Dmel\CG1441 (Fatty acyl-CoA reductase), Drosophila melanogaster

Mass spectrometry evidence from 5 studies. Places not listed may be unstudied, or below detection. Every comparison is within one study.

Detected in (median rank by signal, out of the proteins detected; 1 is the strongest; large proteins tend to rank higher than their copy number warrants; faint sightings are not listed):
- larva  no. 2000 of 5100 (2 studies, 1800 to 2200)
- head  no. 2100 of 5100 (2 studies, 1700 to 2500)
- prepupa  no. 2800 of 6900 (1 study)

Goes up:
- heterozygous dilp1 mutation vs mtDNA mutator alone, in whole third instar Drosophila melanogaster larvae: 2.2× (n=4)

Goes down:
- salm knockdown vs wild type, in indirect flight muscles of adult Drosophila melanogaster: 3.8× (n=2)
- POLγ exonuclease-deficient mtDNA mutator vs tamas wild-type control, in whole third instar Drosophila melanogaster larvae: 4× (n=4)
- Lsp2 knockdown vs control, in Drosophila melanogaster prepupae: 1.5× (n=6)